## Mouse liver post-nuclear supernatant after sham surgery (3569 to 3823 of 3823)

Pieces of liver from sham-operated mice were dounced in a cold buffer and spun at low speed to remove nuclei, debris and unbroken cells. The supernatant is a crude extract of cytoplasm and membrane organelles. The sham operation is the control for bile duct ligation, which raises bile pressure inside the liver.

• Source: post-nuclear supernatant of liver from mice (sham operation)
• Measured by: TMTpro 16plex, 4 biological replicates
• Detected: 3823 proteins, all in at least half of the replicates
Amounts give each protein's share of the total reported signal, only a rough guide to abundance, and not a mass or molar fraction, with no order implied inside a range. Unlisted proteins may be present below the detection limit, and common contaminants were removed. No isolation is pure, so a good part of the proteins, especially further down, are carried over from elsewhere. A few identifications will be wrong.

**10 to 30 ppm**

| gene | protein name | usual location |
| --- | --- | --- |
| Aasdhppt | L-aminoadipate-semialdehyde dehydrogenase-phosphopantetheinyl transferase | cytoplasm and cytosol |
| Abcc6 | ATP-binding cassette sub-family C member 6 | basolateral cell membrane and basal cell membrane |
| Abhd6 | Monoacylglycerol lipase ABHD6 | late endosome membrane and lysosome |
| Ablim3 | Actin-binding LIM protein 3 | cytoplasm |
| Adpgk | ADP-dependent glucokinase | secreted |
| Akap12 | A-kinase anchor protein 12 | cytoplasm and cytoskeleton |
| Ankle2 | Ankyrin repeat and LEM domain-containing protein 2 | endoplasmic reticulum |
| Ankrd40 | Ankyrin repeat domain-containing protein 40 |  |
| B4galnt1 | Beta-1,4 N-acetylgalactosaminyltransferase 1 | Golgi |
| Bco2 | Carotenoid-cleaving dioxygenase, mitochondrial | mitochondrion |
| Bfar | Bifunctional apoptosis regulator | endoplasmic reticulum |
| Bhmt2 | S-methylmethionine--homocysteine S-methyltransferase BHMT2 |  |
| Ccdc186 | Coiled-coil domain-containing protein 186 |  |
| Cdk2 | Cyclin-dependent kinase 2 | cytoplasm and cytoskeleton |
| Ciao2a | Cytosolic iron-sulfur assembly component 2A | cytoplasm |
| Cic | Protein capicua homolog | nucleus |
| Cldn3 | Claudin-3 | cell junction and tight junction |
| Clec4g | C-type lectin domain family 4 member G | cell membrane |
| Cnot11 | CCR4-NOT transcription complex subunit 11 | cytoplasm and nucleus |
| Cog8 | Conserved oligomeric Golgi complex subunit 8 | Golgi |
| Crygn | Gamma-crystallin N |  |
| Cwf19l1 | CWF19-like protein 1 |  |
| Cxxc1 | CXXC-type zinc finger protein 1 | nucleus |
| Ddx56 | Probable ATP-dependent RNA helicase DDX56 | nucleus and nucleolus |
| Des | Desmin | cytoplasm and myofibril |
| Dhx32 | Putative pre-mRNA-splicing factor ATP-dependent RNA helicase DHX32 | nucleus and mitochondrion |
| Dnmt1 | DNA (cytosine-5)-methyltransferase 1 | nucleus and cytoplasm |
| Dnttip2 | Deoxynucleotidyltransferase terminal-interacting protein 2 | nucleus and nucleolus |
| Exosc4 | Exosome complex component RRP41 | cytoplasm and nucleus |
| Fam76b | Protein FAM76B | nucleus |
| Fech | Ferrochelatase, mitochondrial | mitochondrion |
| Gab1 | GRB2-associated-binding protein 1 |  |
| Gcat | 2-amino-3-ketobutyrate coenzyme A ligase, mitochondrial | mitochondrion and nucleus |
| Gpatch11 | G patch domain-containing protein 11 | chromosome and centromere |
| Heatr5b | HEAT repeat-containing protein 5B | cytoplasm and perinuclear region |
| Ighv1-62-2 | Immunoglobulin heavy variable 1-62-2 |  |
| Impact | Protein IMPACT | cytoplasm |
| Irgm1 | Immunity-related GTPase family M protein 1 | Golgi and cell membrane |
| Kdm3b | Lysine-specific demethylase 3B | nucleus |
| Krr1 | KRR1 small subunit processome component homolog | nucleus and nucleolus |
| Lbr | Delta(14)-sterol reductase LBR | nucleus and cytoplasm |
| Ldlrap1 | Low density lipoprotein receptor adapter protein 1 | cytoplasm |
| Lsp1 | Lymphocyte-specific protein 1 | cell membrane |
| Maco1 | Macoilin | rough endoplasmic reticulum membrane and nucleus |
| Mad1l1 | Mitotic spindle assembly checkpoint protein MAD1 | nucleus and chromosome |
| Magi3 | Membrane-associated guanylate kinase, WW and PDZ domain-containing protein 3 | cell membrane and cell junction |
| Mapk8 | Mitogen-activated protein kinase 8 | cytoplasm and nucleus |
| Med1 | Mediator of RNA polymerase II transcription subunit 1 | nucleus |
| Mical3 | [F-actin]-monooxygenase MICAL3 | cytoplasm and cell cortex |
| Micall1 | MICAL-like protein 1 | recycling endosome membrane and late endosome membrane |
| Mios | GATOR2 complex protein MIOS | lysosome |
| Mlst8 | Target of rapamycin complex subunit LST8 | lysosome and cytoplasm |
| Mre11 | Double-strand break repair protein MRE11 | nucleus and chromosome |
| Mtmr3 | Phosphatidylinositol-3,5-bisphosphate 3-phosphatase MTMR3 | cytoplasm and cytosol |
| Ncbp1 | Nuclear cap-binding protein subunit 1 | nucleus and cytoplasm |
| Ncf4 | Neutrophil cytosol factor 4 | cytoplasm and cytosol |
| Necap2 | Adaptin ear-binding coat-associated protein 2 | cytoplasmic vesicle and clathrin-coated vesicle membrane |
| Nfx1 | Transcriptional repressor NF-X1 | nucleus |
| Nlrp6 | NACHT, LRR and PYD domains-containing protein 6 | cytoplasm and inflammasome |
| Nol8 | Nucleolar protein 8 | nucleus and nucleolus |
| Nop53 | Ribosome biogenesis protein NOP53 | nucleus and nucleolus |
| Nosip | Nitric oxide synthase-interacting protein | cytoplasm and nucleus |
| Notch2 | Neurogenic locus notch homolog protein 2 | cell membrane and nucleus |
| Nsd3 | Histone-lysine N-methyltransferase NSD3 | nucleus and chromosome |
| Nsrp1 | Nuclear speckle splicing regulatory protein 1 | nucleus |
| Nudcd3 | NudC domain-containing protein 3 |  |
| Nvl | Nuclear valosin-containing protein-like | nucleus and nucleolus |
| Ogfod3 | 2-oxoglutarate and iron-dependent oxygenase domain-containing protein 3 | membrane |
| Papola | Poly(A) polymerase alpha | nucleus |
| Parp10 | Protein mono-ADP-ribosyltransferase PARP10 | cytoplasm and nucleus |
| Pcif1 | mRNA (2'-O-methyladenosine-N(6)-)-methyltransferase | nucleus |
| Pex14 | Peroxisomal membrane protein PEX14 | peroxisome |
| Pex6 | Peroxisomal ATPase PEX6 | cytoplasm and cytosol |
| Phax | Phosphorylated adapter RNA export protein | nucleus and nucleoplasm |
| Pld3 | 5'-3' exonuclease PLD3 | endoplasmic reticulum and lysosome |
| Pnisr | Arginine/serine-rich protein PNISR | nucleus |
| Pnkd | Probable thioesterase PNKD | cell membrane and mitochondrion |
| Pofut1 | GDP-fucose protein O-fucosyltransferase 1 | endoplasmic reticulum |
| Ppp1r3b | Protein phosphatase 1 regulatory subunit 3B |  |
| Prpf18 | Pre-mRNA-splicing factor 18 | nucleus |
| Ptrh2 | Peptidyl-tRNA hydrolase 2, mitochondrial | mitochondrion |
| Q3U6N9 | UPF0488 protein C8orf33 homolog |  |
| Qtrt2 | Queuine tRNA-ribosyltransferase accessory subunit 2 | cytoplasm and mitochondrion |
| Rnf185 | E3 ubiquitin-protein ligase RNF185 | mitochondrion and endoplasmic reticulum |
| Rps19bp1 | Active regulator of SIRT1 | nucleus and nucleolus |
| Rptor | Regulatory-associated protein of mTOR | cytoplasm and lysosome |
| Sacs | Sacsin | cytoplasm |
| Saysd1 | SAYSvFN domain-containing protein 1 | endoplasmic reticulum and cytoplasmic vesicle membrane |
| Shoc2 | Leucine-rich repeat protein SHOC-2 | cytoplasm and nucleus |
| Slc44a1 | Choline transporter-like protein 1 | cell membrane and mitochondrion |
| Slc67a1 | Solute carrier family 22 member 18 | apical cell membrane |
| Slc6a12 | Sodium- and chloride-dependent betaine transporter | basolateral cell membrane and cell membrane |
| Smcr8 | Guanine nucleotide exchange protein SMCR8 | cytoplasm and nucleus |
| Smg6 | Telomerase-binding protein EST1A | nucleus and nucleolus |
| Smg8 | Nonsense-mediated mRNA decay factor SMG8 |  |
| Smim13 | Small integral membrane protein 13 | membrane |
| Tbc1d13 | TBC1 domain family member 13 | membrane and cytoplasm |
| Tgtp2 | T-cell-specific guanine nucleotide triphosphate-binding protein 2 | cytoplasm and endoplasmic reticulum |
| Tmem106b | Transmembrane protein 106B | late endosome membrane and lysosome |
| Tox4 | TOX high mobility group box family member 4 | nucleus and chromosome |
| Trappc2l | Trafficking protein particle complex subunit 2-like protein | cytoplasm and perinuclear region |
| Tsr1 | Pre-rRNA-processing protein TSR1 homolog | nucleus and nucleolus |
| Ubqln1 | Ubiquilin-1 | nucleus and cytoplasm |
| Wdfy3 | WD repeat and FYVE domain-containing protein 3 | nucleus and cytoplasm |
| Wdr18 | WD repeat-containing protein 18 | nucleus and nucleolus |
| Yipf5 | Protein YIPF5 | Golgi and cytoplasmic vesicle |
| Ypel5 | Protein yippee-like 5 | nucleus and cytoplasm |
| Zfp619 | Zinc finger protein 619 |  |
| Zhx3 | Zinc fingers and homeoboxes protein 3 | nucleus |

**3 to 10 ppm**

| gene | description | usual location |
| --- | --- | --- |
| Abcg2 | Broad substrate specificity ATP-binding cassette transporter ABCG2 | cell membrane and apical cell membrane |
| Abraxas1 | BRCA1-A complex subunit Abraxas 1 | nucleus |
| Agmat | Guanidino acid hydrolase, mitochondrial | mitochondrion |
| Agpat3 | 1-acyl-sn-glycerol-3-phosphate acyltransferase gamma | endoplasmic reticulum and nucleus |
| Ap1s1 | AP-1 complex subunit sigma-1A | Golgi and cytoplasmic vesicle membrane |
| Apc | Adenomatous polyposis coli protein | cell junction and adherens junction |
| Arhgap29 | Rho GTPase-activating protein 29 |  |
| Atg12 | Ubiquitin-like protein ATG12 | cytoplasm and preautophagosomal structure membrane |
| Atxn1 | Ataxin-1 | cytoplasm and nucleus |
| Avl9 | Late secretory pathway protein AVL9 homolog | recycling endosome and membrane |
| Bud23 | 18S rRNA (guanine-N(7))-methyltransferase | nucleus and nucleoplasm |
| Bzw2 | eIF5-mimic protein 1 | cytoplasm |
| Camsap2 | Calmodulin-regulated spectrin-associated protein 2 | cytoplasm and cytoskeleton |
| Carm1 | Histone-arginine methyltransferase CARM1 | nucleus and cytoplasm |
| Casp1 | Caspase-1 | cytoplasm and cell membrane |
| Cdk13 | Cyclin-dependent kinase 13 | nucleus |
| Ciao2b | Cytosolic iron-sulfur assembly component 2B | nucleus and cytoplasm |
| Clp1 | Polyribonucleotide 5'-hydroxyl-kinase Clp1 | nucleus |
| Colec12 | Collectin-12 | membrane |
| Cpne2 | Copine-2 | cytoplasm and nucleus |
| Cr1l | Complement component receptor 1-like protein | membrane |
| Cstf2 | Cleavage stimulation factor subunit 2 | nucleus |
| Ctbs | Di-N-acetylchitobiase | lysosome |
| Cwc25 | Pre-mRNA-splicing factor CWC25 homolog | nucleus |
| Cyp7a1 | Cytochrome P450 7A1 | endoplasmic reticulum and microsome membrane |
| Daam1 | Disheveled-associated activator of morphogenesis 1 | cytoplasm and cytoskeleton |
| Ddx47 | Probable ATP-dependent RNA helicase DDX47 | nucleus and nucleolus |
| Derl1 | Derlin-1 | endoplasmic reticulum |
| Dhx40 | Probable ATP-dependent RNA helicase DHX40 |  |
| Dip2c | Disco-interacting protein 2 homolog C |  |
| Dlgap4 | Disks large-associated protein 4 | membrane |
| Dmxl1 | DmX-like protein 1 |  |
| Dpy19l1 | Protein C-mannosyl-transferase DPY19L1 | endoplasmic reticulum |
| Dtymk | Thymidylate kinase |  |
| Dysf | Dysferlin | cell membrane and sarcolemma |
| Efemp1 | EGF-containing fibulin-like extracellular matrix protein 1 | secreted and extracellular space |
| Elp2 | Elongator complex protein 2 | cytoplasm and nucleus |
| Elp5 | Elongator complex protein 5 | nucleus and cytoplasm |
| Emc4 | ER membrane protein complex subunit 4 | endoplasmic reticulum |
| Epb41l4b | Band 4.1-like protein 4B | cytoplasm and cell junction |
| Erf | ETS domain-containing transcription factor ERF | nucleus |
| Exoc6 | Exocyst complex component 6 | cytoplasm and perinuclear region |
| F13a1 | Coagulation factor XIII A chain | cytoplasm and secreted |
| Fam8a1 | Family with sequence similarity 8, member A1 |  |
| Fbxo7 | F-box only protein 7 | cytoplasm and nucleus |
| Fhip2a | FHF complex subunit HOOK interacting protein 2A |  |
| Frmd8 | FERM domain-containing protein 8 | cytoplasm and cytosol |
| Fyttd1 | UAP56-interacting factor | nucleus and nucleoplasm |
| Gfm1 | Elongation factor G, mitochondrial | mitochondrion |
| Glb1 | Beta-galactosidase | lysosome |
| Gltpd2 | Glycolipid transfer protein domain-containing protein 2 |  |
| Gmip | GEM-interacting protein |  |
| Gna11 | Guanine nucleotide-binding protein subunit alpha-11 | cell membrane and cytoplasm |
| Gorasp1 | Golgi reassembly-stacking protein 1 | Golgi |
| Gtf3c3 | General transcription factor IIIC, polypeptide 3 |  |
| Gtf3c5 | General transcription factor 3C polypeptide 5 | nucleus |
| Gucy1b1 | Guanylate cyclase soluble subunit beta-1 | cytoplasm |
| H2-T23 | H-2 class I histocompatibility antigen, D-37 alpha chain | membrane |
| Hdac10 | Polyamine deacetylase HDAC10 | cytoplasm and nucleus |
| Hgsnat | Heparan-alpha-glucosaminide N-acetyltransferase | lysosome |
| Hypk | Huntingtin-interacting protein K | nucleus and cytoplasm |
| Impa2 | Inositol monophosphatase 2 | cytoplasm |
| Ints1 | Integrator complex subunit 1 | nucleus |
| IntS13 | Integrator complex subunit 13 | nucleus and cytoplasm |
| Irf2bpl | Probable E3 ubiquitin-protein ligase IRF2BPL | nucleus |
| Kif2a | Kinesin-like protein KIF2A | cytoplasm and cytoskeleton |
| Klhl25 | Kelch-like protein 25 |  |
| Lamtor3 | Ragulator complex protein LAMTOR3 | late endosome membrane |
| Lmbrd1 | Lysosomal cobalamin transport escort protein LMBD1 | endoplasmic reticulum and lysosome |
| Lnpk | Endoplasmic reticulum junction formation protein lunapark | endoplasmic reticulum |
| Lpl | Lipoprotein lipase | cell membrane and secreted |
| Lrrc41 | Leucine-rich repeat-containing protein 41 |  |
| Maea | E3 ubiquitin-protein transferase MAEA | cytoplasm and nucleus |
| Man1a2 | Mannosyl-oligosaccharide 1,2-alpha-mannosidase IB | Golgi |
| Mcmbp | Mini-chromosome maintenance complex-binding protein | nucleus |
| Mecr | Enoyl-[acyl-carrier-protein] reductase, mitochondrial | mitochondrion |
| Mtch2 | Mitochondrial carrier homolog 2 | mitochondrion |
| Mtfr1l | Mitochondrial fission regulator 1-like | mitochondrion |
| Myo5b | Unconventional myosin-Vb | cytoplasm |
| Nadsyn1 | Glutamine-dependent NAD(+) synthetase |  |
| Ncoa4 | Nuclear receptor coactivator 4 | cytoplasmic vesicle and autophagosome |
| Neu1 | Sialidase-1 | lysosome and cell membrane |
| Nipbl | Nipped-B-like protein | nucleus and chromosome |
| Nkiras2 | NF-kappa-B inhibitor-interacting Ras-like protein 2 | cytoplasm |
| Nop14 | Nucleolar protein 14 | nucleus and nucleolus |
| Npc2 | NPC intracellular cholesterol transporter 2 | secreted and endoplasmic reticulum |
| Nup155 | Nuclear pore complex protein Nup155 | nucleus and nuclear pore complex |
| Otud4 | OTU domain-containing protein 4 | cytoplasm and nucleus |
| Patl1 | Protein PAT1 homolog 1 | cytoplasm and p-body |
| Pigs | GPI-anchor transamidase component PIGS | endoplasmic reticulum |
| Pik3c3 | Phosphatidylinositol 3-kinase catalytic subunit type 3 | midbody and late endosome |
| Ppp2r1b | Serine/threonine-protein phosphatase 2A 65 kDa regulatory subunit A beta isoform |  |
| Ppp6r2 | Serine/threonine-protein phosphatase 6 regulatory subunit 2 | cytoplasm |
| Prkcb | Protein kinase C beta type | cytoplasm and nucleus |
| Prkd3 | Serine/threonine-protein kinase D3 | cytoplasm and membrane |
| Psmb9 | Proteasome subunit beta type-9 | cytoplasm and nucleus |
| Ptk2b | Protein-tyrosine kinase 2-beta | cytoplasm and perinuclear region |
| Pum3 | Pumilio homolog 3 | nucleus and nucleolus |
| Q5EBG8 | Uncharacterized protein C1orf50 homolog |  |
| Q9CYS6 | Uncharacterized protein C2orf72 homolog |  |
| Rapgef1 | Rap guanine nucleotide exchange factor (GEF) 1 |  |
| Rasa1 | RAS p21 protein activator 1 |  |
| Rbm6 | RNA-binding motif protein 6 |  |
| Rbpms2 | RNA-binding protein with multiple splicing 2 | cytoplasm and nucleus |
| Rdh10 | Retinol dehydrogenase 10 | microsome membrane and endoplasmic reticulum |
| Retreg3 | Reticulophagy regulator 3 | endoplasmic reticulum |
| Rusf1 | RUS family member 1 | membrane |
| Saraf | Store-operated calcium entry-associated regulatory factor | endoplasmic reticulum |
| Selenoi | Ethanolaminephosphotransferase 1 | endoplasmic reticulum |
| Sh3bp2 | SH3 domain-binding protein 2 |  |
| Sharpin | Sharpin | cytoplasm and cytosol |
| Slc16a1 | Monocarboxylate transporter 1 | cell membrane and basolateral cell membrane |
| Slc7a2 | Cationic amino acid transporter 2 | cell membrane |
| Smad5 | Mothers against decapentaplegic homolog 5 | cytoplasm and nucleus |
| Sox5 | Transcription factor SOX-5 | nucleus |
| Sptb | Spectrin beta chain, erythrocytic | cytoplasm and cytoskeleton |
| Srcap | Snf2-related CREBBP activator protein |  |
| Srsf9 | Serine/arginine-rich splicing factor 9 | nucleus |
| St3gal4 | CMP-N-acetylneuraminate-beta-galactosamide-alpha-2,3-sialyltransferase 4 | Golgi |
| St3gal5 | Lactosylceramide alpha-2,3-sialyltransferase | Golgi |
| Syne2 | Nesprin-2 | nucleus and sarcoplasmic reticulum membrane |
| Tmem33 | Transmembrane protein 33 | endoplasmic reticulum and melanosome |
| Tmf1 | TATA element modulatory factor | cytoplasm and nucleus |
| Tmprss6 | Transmembrane protease serine 6 | cell membrane |
| Tom1l1 | TOM1-like protein 1 | Golgi and endosome membrane |
| Tp53bp2 | Apoptosis-stimulating of p53 protein 2 | cytoplasm and perinuclear region |
| Tsr3 | 18S rRNA aminocarboxypropyltransferase | cytoplasm |
| Tubgcp2 | Gamma-tubulin complex component 2 | cytoplasm and cytoskeleton |
| Ubr1 | E3 ubiquitin-protein ligase UBR1 | cytoplasm and cytosol |
| Uhrf2 | E3 ubiquitin-protein ligase UHRF2 | nucleus and chromosome |
| Usp38 | Ubiquitin carboxyl-terminal hydrolase 38 | cytoplasm and nucleus |
| Vdac3 | Non-selective voltage-gated ion channel VDAC3 | mitochondrion and membrane |
| Vps52 | Vacuolar protein sorting-associated protein 52 homolog | Golgi and endosome membrane |
| Washc5 | WASH complex subunit 5 | cytoplasm and cytosol |
| Wfs1 | Wolframin | endoplasmic reticulum and cytoplasmic vesicle |
| Ybx3 | Y-box-binding protein 3 | cytoplasm and nucleus |
| Zcchc7 | Zinc finger CCHC domain-containing protein 7 | nucleus and nucleolus |
| Zdhhc5 | Palmitoyltransferase ZDHHC5 | cell membrane |
| Zfp36l1 | mRNA decay activator protein ZFP36L1 | nucleus and cytoplasm |
| Zfyve26 | Zinc finger FYVE domain-containing protein 26 | cytoplasm and cytoskeleton |
| Znf830 | Zinc finger protein 830 | nucleus and chromosome |

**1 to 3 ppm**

| gene name | protein name |
| --- | --- |
| Dop1b | Protein DOP1B |
| Kng2 | HMW kininogen-II |
| Prdx6b | Peroxiredoxin-6 |
| Sp100 | Nuclear autoantigen Sp-100 |
| Ube2g1 | Ubiquitin-conjugating enzyme E2 G1 |